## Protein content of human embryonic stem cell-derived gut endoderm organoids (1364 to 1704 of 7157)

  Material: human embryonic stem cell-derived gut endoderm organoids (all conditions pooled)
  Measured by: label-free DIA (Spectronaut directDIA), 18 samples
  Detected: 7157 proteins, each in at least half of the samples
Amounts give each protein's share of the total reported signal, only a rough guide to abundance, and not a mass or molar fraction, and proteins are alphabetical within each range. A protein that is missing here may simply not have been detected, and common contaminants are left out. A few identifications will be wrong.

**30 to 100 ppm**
  ABCF2 (ATP-binding cassette sub-family F member 2)
  ABI1 (Abl interactor 1)
  ACADM (Medium-chain specific acyl-CoA dehydrogenase, mitochondrial)
  ACP2 (Lysosomal acid phosphatase)
  ACTL6A (Actin-like protein 6A)
  ADAM10 (Disintegrin and metalloproteinase domain-containing protein 10)
  ADD3 (Gamma-adducin)
  ADSL (Adenylosuccinate lyase)
  AFDN (Afadin)
  AGFG1 (Arf-GAP domain and FG repeat-containing protein 1)
  AK3 (GTP:AMP phosphotransferase AK3, mitochondrial)
  AKT1S1 (Proline-rich AKT1 substrate 1)
  ALCAM (CD166 antigen)
  ALDH1B1 (Aldehyde dehydrogenase X, mitochondrial)
  ALG1 (Chitobiosyldiphosphodolichol beta-mannosyltransferase)
  ANK3 (Ankyrin-3)
  ANXA7 (Annexin A7)
  AP3D1 (AP-3 complex subunit delta-1)
  AP3M1 (AP-3 complex subunit mu-1)
  ARFIP1 (Arfaptin-1)
  ARHGEF16 (Rho guanine nucleotide exchange factor 16)
  ARID3B (AT-rich interactive domain-containing protein 3B)
  ARSL (Arylsulfatase L)
  ATP6AP1 (V-type proton ATPase subunit S1)
  ATP6V1F (V-type proton ATPase subunit F)
  AVEN (Cell death regulator Aven)
  BARGIN (Bargin)
  BAZ1B (Tyrosine-protein kinase BAZ1B)
  BLMH (Bleomycin hydrolase)
  BLVRB (Flavin reductase (NADPH))
  BOP1 (Ribosome biogenesis protein BOP1)
  BPNT2 (Golgi-resident adenosine 3',5'-bisphosphate 3'-phosphatase)
  BRCA2 (Breast cancer type 2 susceptibility protein)
  BRIX1 (Ribosome biogenesis protein BRX1 homolog)
  CAB39 (Calcium-binding protein 39)
  CADM1 (Cell adhesion molecule 1)
  CALB1 (Calbindin)
  CAPN2 (Calpain-2 catalytic subunit)
  CASK (Peripheral plasma membrane protein CASK)
  CCDC12 (Coiled-coil domain-containing protein 12)
  CCDC47 (PAT complex subunit CCDC47)
  CCDC6 (Coiled-coil domain-containing protein 6)
  CD276 (CD276 antigen)
  CD59 (CD59 glycoprotein)
  CDC123 (Translation initiation factor eIF2 assembly protein)
  CDC26 (Anaphase-promoting complex subunit CDC26)
  CDK9 (Cyclin-dependent kinase 9)
  CEBPZ (CCAAT/enhancer-binding protein zeta)
  CFDP1 (Craniofacial development protein 1)
  CHCHD3 (MICOS complex subunit MIC19)
  CHD1 (Chromodomain-helicase-DNA-binding protein 1)
  CIAO1 (Probable cytosolic iron-sulfur protein assembly protein CIAO1)
  CNP (2',3'-cyclic-nucleotide 3'-phosphodiesterase)
  COASY (Bifunctional coenzyme A synthase)
  COL4A2 (Collagen alpha-2(IV) chain)
  COLGALT1 (Procollagen galactosyltransferase 1)
  COX7C (Cytochrome c oxidase subunit 7C, mitochondrial)
  CPD (Carboxypeptidase D)
  CPSF2 (Cleavage and polyadenylation specificity factor subunit 2)
  CSK (Tyrosine-protein kinase CSK)
  CSNK1A1 (Casein kinase I isoform alpha)
  CSNK2B (Casein kinase II subunit beta)
  CSTF2T (Cleavage stimulation factor subunit 2 tau variant)
  CTBP1 (C-terminal-binding protein 1)
  CTBP2 (C-terminal-binding protein 2)
  CTCF (Transcriptional repressor CTCF)
  CTR9 (RNA polymerase-associated protein CTR9 homolog)
  CUL1 (Cullin-1)
  CUL2 (Cullin-2)
  CUL4A (Cullin-4A)
  CUTA (Protein CutA)
  CXADR (Coxsackievirus and adenovirus receptor)
  DBNL (Drebrin-like protein)
  DDX18 (ATP-dependent RNA helicase DDX18)
  DDX50 (ATP-dependent RNA helicase DDX50)
  DDX52 (Probable ATP-dependent RNA helicase DDX52)
  DENR (Density-regulated protein)
  DHCR7 (7-dehydrocholesterol reductase)
  DHX30 (ATP-dependent RNA helicase DHX30)
  DHX36 (ATP-dependent DNA/RNA helicase DHX36)
  DLD (Dihydrolipoyl dehydrogenase, mitochondrial)
  DLG1 (Disks large homolog 1)
  DLG3 (Disks large homolog 3)
  DNAJC10 (DnaJ homolog subfamily C member 10)
  DNAJC2 (DnaJ homolog subfamily C member 2)
  DNAJC7 (DnaJ homolog subfamily C member 7)
  DPYSL4 (Dihydropyrimidinase-related protein 4)
  DSTN (Destrin)
  DYNLRB1 (Dynein light chain roadblock-type 1)
  ECHS1 (Enoyl-CoA hydratase, mitochondrial)
  EIF2B1 (Translation initiation factor eIF2B subunit alpha)
  EIF2S1 (Eukaryotic translation initiation factor 2 subunit 1)
  EIF3D (Eukaryotic translation initiation factor 3 subunit D)
  EIF3G (Eukaryotic translation initiation factor 3 subunit G)
  ELMOD2 (ELMO domain-containing protein 2)
  EMC4 (ER membrane protein complex subunit 4)
  ENO3 (Beta-enolase)
  ENSG00000111780 (Glutamyl-tRNA(Gln) amidotransferase subunit C, mitochondrial)
  EP300 (Histone acetyltransferase p300)
  EPPK1 (Epiplakin)
  EXOSC10 (Exosome complex component 10)
  EXOSC5 (Exosome complex component RRP46)
  EXOSC6 (Exosome complex component MTR3)
  FAF1 (FAS-associated factor 1)
  FAM199X (Protein FAM199X)
  FAM3C (Protein FAM3C)
  FARSB (Phenylalanine--tRNA ligase beta subunit)
  FASTKD2 (FAST kinase domain-containing protein 2, mitochondrial)
  FLYWCH2 (FLYWCH family member 2)
  FTSJ3 (pre-rRNA 2'-O-ribose RNA methyltransferase FTSJ3)
  GALNT2 (Polypeptide N-acetylgalactosaminyltransferase 2)
  GBF1 (Golgi-specific brefeldin A-resistance guanine nucleotide exchange factor 1)
  GEMIN6 (Gem-associated protein 6)
  GLOD4 (Glyoxalase domain-containing protein 4)
  GLRX5 (Glutaredoxin-related protein 5, mitochondrial)
  GNPDA1 (Glucosamine-6-phosphate deaminase 1)
  GOLGA2 (Golgin subfamily A member 2)
  GOSR2 (Isoform of O14653, Golgi SNAP receptor complex member 2)
  GPC1 (Glypican-1)
  GPC6 (Glypican-6)
  GPS1 (COP9 signalosome complex subunit 1)
  GPX1 (Glutathione peroxidase 1)
  GRIPAP1 (GRIP1-associated protein 1)
  GRWD1 (Glutamate-rich WD repeat-containing protein 1)
  GSS (Glutathione synthetase)
  GSTM1 (Glutathione S-transferase Mu 1)
  GTF3C1 (General transcription factor 3C polypeptide 1)
  HADHB (Trifunctional enzyme subunit beta, mitochondrial)
  HAUS2 (HAUS augmin-like complex subunit 2)
  HDAC1 (Histone deacetylase 1)
  HELLS (Lymphoid-specific helicase)
  HIBCH (3-hydroxyisobutyryl-CoA hydrolase, mitochondrial)
  HMBS (Porphobilinogen deaminase)
  HNF1B (Hepatocyte nuclear factor 1-beta)
  HYPK (Huntingtin-interacting protein K)
  ILK (Scaffold protein ILK)
  ILVBL (2-hydroxyacyl-CoA lyase 2)
  INO80 (Chromatin-remodeling ATPase INO80)
  INTS3 (Integrator complex subunit 3)
  IQSEC1 (Isoform of Q6DN90, SEC7 domain-containing protein)
  IST1 (IST1 homolog)
  ISY1 (Pre-mRNA-splicing factor ISY1 homolog)
  ITGA5 (Integrin alpha-5)
  JPT1 (Jupiter microtubule associated homolog 1)
  KIN (DNA/RNA-binding protein KIN17)
  KPNA6 (Importin subunit alpha-7)
  LAMTOR1 (Ragulator complex protein LAMTOR1)
  LRP1 (Prolow-density lipoprotein receptor-related protein 1)
  LRRC40 (Leucine-rich repeat-containing protein 40)
  LYPLA1 (Acyl-protein thioesterase 1)
  MAD1L1 (Mitotic spindle assembly checkpoint protein MAD1)
  MAP1S (Microtubule-associated protein 1S)
  MAP2K2 (Dual specificity mitogen-activated protein kinase kinase 2)
  MAP2K6 (Dual specificity mitogen-activated protein kinase kinase 6)
  MAP7 (Ensconsin)
  MAPK1 (Mitogen-activated protein kinase 1)
  MAT2B (Methionine adenosyltransferase 2 subunit beta)
  MED8 (Mediator of RNA polymerase II transcription subunit 8)
  MESD (LRP chaperone MESD)
  METAP1 (Methionine aminopeptidase 1)
  MINPP1 (Multiple inositol polyphosphate phosphatase 1)
  MKI67 (Proliferation marker protein Ki-67)
  MLLT1 (Protein ENL)
  MOGS (Mannosyl-oligosaccharide glucosidase)
  MORF4L1 (Mortality factor 4-like protein 1)
  MPI (Mannose-6-phosphate isomerase)
  MPST (3-mercaptopyruvate sulfurtransferase)
  MRPS34 (Small ribosomal subunit protein mS34)
  MTOR (Serine/threonine-protein kinase mTOR)
  MYCBP (c-Myc-binding protein)
  NAGA (Alpha-N-acetylgalactosaminidase)
  NAP1L1 (Nucleosome assembly protein 1-like 1)
  NCAPD2 (Condensin complex subunit 1)
  NCBP1 (Nuclear cap-binding protein subunit 1)
  NCS1 (Neuronal calcium sensor 1)
  NDUFA13 (NADH dehydrogenase [ubiquinone] 1 alpha subcomplex subunit 13)
  NDUFB8 (NADH dehydrogenase [ubiquinone] 1 beta subcomplex subunit 8, mitochondrial)
  NDUFS1 (NADH-ubiquinone oxidoreductase 75 kDa subunit, mitochondrial)
  NDUFS2 (NADH dehydrogenase [ubiquinone] iron-sulfur protein 2, mitochondrial)
  NEDD8-MDP1 (NEDD8-MDP1 readthrough, NEDD8)
  NEK9 (Serine/threonine-protein kinase Nek9)
  NELFA (Negative elongation factor A)
  NELFE (Negative elongation factor E)
  NIF3L1 (NIF3-like protein 1)
  NOC3L (Nucleolar complex protein 3 homolog)
  NPLOC4 (Nuclear protein localization protein 4 homolog)
  NRAS (GTPase NRas)
  NT5DC2 (5'-nucleotidase domain-containing protein 2)
  NUDT16 (U8 snoRNA-decapping enzyme)
  NUDT5 (ADP-sugar pyrophosphatase)
  NUDT9 (ADP-ribose pyrophosphatase, mitochondrial)
  NUP160 (Nuclear pore complex protein Nup160)
  NUP43 (Nucleoporin Nup43)
  OGA (Protein O-GlcNAcase)
  OGFR (Opioid growth factor receptor)
  OPA1 (Dynamin-like GTPase OPA1, mitochondrial)
  PACSIN2 (Protein kinase C and casein kinase substrate in neurons protein 2)
  PAF1 (RNA polymerase II-associated factor 1 homolog)
  PAK1 (Serine/threonine-protein kinase PAK 1)
  PALD1 (Paladin)
  PARD6B (Partitioning defective 6 homolog beta)
  PBDC1 (Protein PBDC1)
  PDCD10 (Programmed cell death protein 10)
  PDCL3 (Phosducin-like protein 3)
  PDS5A (Sister chromatid cohesion protein PDS5 homolog A)
  PDS5B (Sister chromatid cohesion protein PDS5 homolog B)
  PEF1 (Peflin)
  PEG10 (Isoform of Q86TG7, CCHC-type domain-containing protein)
  PES1 (Pescadillo homolog)
  PFDN2 (Prefoldin subunit 2)
  PFKP (ATP-dependent 6-phosphofructokinase, platelet type)
  PHACTR4 (Phosphatase and actin regulator 4)
  PIGT (GPI-anchor transamidase component PIGT)
  PIN4 (Peptidyl-prolyl cis-trans isomerase NIMA-interacting 4)
  PIP4K2C (Phosphatidylinositol 5-phosphate 4-kinase type-2 gamma)
  PITHD1 (PITH domain-containing protein 1)
  PKP2 (Plakophilin-2)
  PLRG1 (Pleiotropic regulator 1)
  PNKP (Bifunctional polynucleotide phosphatase/kinase)
  POLR1C (DNA-directed RNA polymerases I and III subunit RPAC1)
  POLR2C (DNA-directed RNA polymerase II subunit RPB3)
  PPIH (Peptidyl-prolyl cis-trans isomerase H)
  PPL (Periplakin)
  PPME1 (Protein phosphatase methylesterase 1)
  PPP1R12A (Protein phosphatase 1 regulatory subunit 12A)
  PPP2R5C (Serine/threonine-protein phosphatase 2A 56 kDa regulatory subunit gamma isoform)
  PPP4R2 (Serine/threonine-protein phosphatase 4 regulatory subunit 2)
  PPWD1 (Peptidylprolyl isomerase domain and WD repeat-containing protein 1)
  PRIM2 (DNA primase large subunit)
  PRKAR2A (cAMP-dependent protein kinase type II-alpha regulatory subunit)
  PRMT5 (Protein arginine N-methyltransferase 5)
  PRPF3 (U4/U6 small nuclear ribonucleoprotein Prp3)
  PRRC2A (Protein PRRC2A)
  PSMB1 (Proteasome subunit beta type-1)
  PSMD14 (26S proteasome non-ATPase regulatory subunit 14)
  PSME2 (Isoform of Q9UL46, Proteasome activator complex subunit 2)
  PTGR1 (Prostaglandin reductase 1)
  PTPN1 (Tyrosine-protein phosphatase non-receptor type 1)
  PTPN12 (Tyrosine-protein phosphatase non-receptor type 12)
  PTRHD1 (Putative peptidyl-tRNA hydrolase PTRHD1)
  PYCR1 (Pyrroline-5-carboxylate reductase 1, mitochondrial)
  QRICH1 (Transcriptional regulator QRICH1)
  RAB2A (Ras-related protein Rab-2A)
  RAB6A (Ras-related protein Rab-6A)
  RAD50 (DNA repair protein RAD50)
  RBFOX2 (RNA binding protein fox-1 homolog 2)
  RBM15B (Putative RNA-binding protein 15B)
  RBM27 (RNA-binding protein 27)
  RBM28 (RNA-binding protein 28)
  RBPMS2 (RNA-binding protein with multiple splicing 2)
  RER1 (Protein RER1)
  RFC3 (Replication factor C subunit 3)
  RIF1 (Telomere-associated protein RIF1)
  RIPK1 (Receptor-interacting serine/threonine-protein kinase 1)
  RMI2 (RecQ-mediated genome instability protein 2)
  RNF2 (E3 ubiquitin-protein ligase RING2)
  RNF40 (E3 ubiquitin-protein ligase BRE1B)
  RO60 (RNA-binding protein RO60)
  RPA1 (Replication protein A 70 kDa DNA-binding subunit)
  RPA2 (Replication protein A 32 kDa subunit)
  RPF2 (Ribosome production factor 2 homolog)
  RPL37 (Large ribosomal subunit protein eL37)
  RPS24 (Small ribosomal subunit protein eS24)
  RPS28 (Small ribosomal subunit protein eS28)
  RPS4Y1 (Small ribosomal subunit protein eS4, Y isoform 1)
  SALL1 (Sal-like protein 1)
  SAMM50 (Sorting and assembly machinery component 50 homolog)
  SCAMP2 (Secretory carrier-associated membrane protein 2)
  SCAMP3 (Secretory carrier-associated membrane protein 3)
  SCP2 (Sterol carrier protein 2)
  SEC13 (Protein SEC13 homolog)
  SEC23IP (SEC23-interacting protein)
  SELENOH (Selenoprotein H)
  SERPINB6 (Serpin B6)
  SF3B5 (Splicing factor 3B subunit 5)
  SH3BGRL (Adapter SH3BGRL)
  SH3BGRL2 (SH3 domain-binding glutamic acid-rich-like protein 2)
  SH3GL1 (Endophilin-A2)
  SH3PXD2B (SH3 and PX domain-containing protein 2B)
  SIN3A (Paired amphipathic helix protein Sin3a)
  SLC5A6 (Sodium-dependent multivitamin transporter)
  SLTM (SAFB-like transcription modulator)
  SMARCAD1 (SWI/SNF-related matrix-associated actin-dependent regulator of chromatin subfamily A containing DEAD/H box 1)
  SMARCD1 (SWI/SNF-related matrix-associated actin-dependent regulator of chromatin subfamily D member 1)
  SMNDC1 (Survival of motor neuron-related-splicing factor 30)
  SNRPB2 (U2 small nuclear ribonucleoprotein B'')
  SNRPC (U1 small nuclear ribonucleoprotein C)
  SNX12 (Sorting nexin-12)
  SORD (Sorbitol dehydrogenase)
  SRA1 (Steroid receptor RNA activator 1)
  SRP72 (Signal recognition particle subunit SRP72)
  SRPRA (Signal recognition particle receptor subunit alpha)
  SRSF2 (Serine/arginine-rich splicing factor 2)
  STAM2 (Signal transducing adapter molecule 2)
  STOML2 (Stomatin-like protein 2, mitochondrial)
  STT3A (Dolichyl-diphosphooligosaccharide--protein glycosyltransferase subunit STT3A)
  STX4 (Syntaxin-4)
  STX5 (Syntaxin-5)
  SYPL1 (Synaptophysin-like protein 1)
  TAF4 (Transcription initiation factor TFIID subunit 4)
  TBC1D5 (TBC1 domain family member 5)
  TBCD (Tubulin-specific chaperone D)
  TFRC (Transferrin receptor protein 1)
  THYN1 (Thymocyte nuclear protein 1)
  TIMM10 (Mitochondrial import inner membrane translocase subunit Tim10)
  TJP2 (Isoform of Q9UDY2, Tight junction protein ZO-2)
  TLE3 (Transducin-like enhancer protein 3)
  TM9SF2 (Transmembrane 9 superfamily member 2)
  TMED5 (Transmembrane emp24 domain-containing protein 5)
  TOMM34 (Mitochondrial import receptor subunit TOM34)
  TRAP1 (Heat shock protein 75 kDa, mitochondrial)
  TRIM24 (Transcription intermediary factor 1-alpha)
  TYMS (Thymidylate synthase)
  UBAP2L (Isoform of Q14157, UBA domain-containing protein)
  UBE2D3 (Ubiquitin-conjugating enzyme E2 D3)
  UBE2O ((E3-independent) E2 ubiquitin-conjugating enzyme)
  UBFD1 (Ubiquitin domain-containing protein UBFD1)
  UBXN7 (UBX domain-containing protein 7)
  UQCRB (Cytochrome b-c1 complex subunit 7)
  UQCRQ (Cytochrome b-c1 complex subunit 8)
  USP14 (Ubiquitin carboxyl-terminal hydrolase 14)
  USP39 (Ubiquitin carboxyl-terminal hydrolase 39)
  VPS25 (Vacuolar protein-sorting-associated protein 25)
  VPS26A (Vacuolar protein sorting-associated protein 26A)
  VPS33A (Vacuolar protein sorting-associated protein 33A)
  VPS45 (Vacuolar protein sorting-associated protein 45)
  VTA1 (Vacuolar protein sorting-associated protein VTA1 homolog)
  WDHD1 (WD repeat and HMG-box DNA-binding protein 1)
  WDR12 (Ribosome biogenesis protein WDR12)
  WDR44 (WD repeat-containing protein 44)
  WDR48 (WD repeat-containing protein 48)
  WDR73 (Integrator complex assembly factor WDR73)
  YARS2 (Tyrosine--tRNA ligase, mitochondrial)
  YTHDC1 (YTH domain-containing protein 1)
  YY1 (Transcriptional repressor protein YY1)
  ZC3H14 (Zinc finger CCCH domain-containing protein 14)
  ZC3H15 (Zinc finger CCCH domain-containing protein 15)
  ZC3H4 (Zinc finger CCCH domain-containing protein 4)
  ZC3HAV1 (Zinc finger CCCH-type antiviral protein 1)
  ZNF93 (Zinc finger protein 93)
  ZW10 (Centromere/kinetochore protein zw10 homolog)